== Peptidyl-prolyl cis-trans isomerase (VIT_04s0023g03190), Vitis vinifera [D7SP13] ==

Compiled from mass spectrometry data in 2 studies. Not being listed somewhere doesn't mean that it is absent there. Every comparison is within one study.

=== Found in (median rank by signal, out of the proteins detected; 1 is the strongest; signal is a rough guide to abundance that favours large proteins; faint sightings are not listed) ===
leaf petiole | #530 of 3900 (1 study)
leaf petiole (Vitis vinifera with Grapevine red blotch virus) | #620 of 4000 (1 study)
berry mesocarp | #740 of 1400 (1 study)
leaf | #1300 of 2900 (1 study)
leaf (Vitis vinifera with Grapevine red blotch virus) | #1600 of 3000 (1 study)

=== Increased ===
post-veraison vs pre-veraison, in berry mesocarp of Niagara Rosada grapevine: 1.7-fold (n=3)